# Mus musculus Slc22a28 – Predicted gene, EG434674

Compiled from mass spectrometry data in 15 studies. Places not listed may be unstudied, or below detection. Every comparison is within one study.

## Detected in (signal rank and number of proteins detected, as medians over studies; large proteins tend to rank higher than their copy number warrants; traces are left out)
kidney tubules [rank 810 of 6100 (2 studies, 640 to 980)]
hepatocytes [rank 2400 of 7700 (2 studies, 1700 to 3000)]
kidney [rank 2800 of 7300 (6 studies, 770 to 5600)]
kidney glomerulus [rank 3400 of 8800 (1 study)]

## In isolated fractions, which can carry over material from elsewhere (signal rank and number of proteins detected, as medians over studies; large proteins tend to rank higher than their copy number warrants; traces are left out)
kidney, integral membranes [rank 270 of 1700 (1 study)]

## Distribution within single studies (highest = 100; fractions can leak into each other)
liver 100, kidney 99, brain 15
kidney 100, liver 59, brain 11
liver 100, kidney 83

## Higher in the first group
kidney of C57BL/6J mice; 4 weeks vs 1 week of age: 4-fold (n=10)
liver of C57BL/6J mice; 4 weeks vs 1 week of age: quantified only in 4 weeks (n=10)
distant normal liver tissue of mice with hepatocellular carcinoma; HCC recurrence vs no recurrence: 1.8-fold (n=7)

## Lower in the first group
liver of mice; CDAHFD vs regular chow: 1.6-fold (n=6)

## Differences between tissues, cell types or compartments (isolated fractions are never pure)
Mus musculus; kidney vs brain: 6.5-fold higher (n=2)
Mus musculus; kidney vs brain: 9-fold higher (n=2)
Mus musculus nuclear extract; kidney vs liver, ZT7: 3.4-fold lower (n=3)
Mus musculus; liver vs brain: 6.7-fold higher (n=2)
Mus musculus; liver vs brain: 5.3-fold higher (n=2)
Mus musculus nuclear extract; lung vs liver, ZT7: quantified only in Liver ZT7 (n=3)
Mus musculus nuclear extract; lung vs liver, ZT10: quantified only in Liver ZT10 (n=3)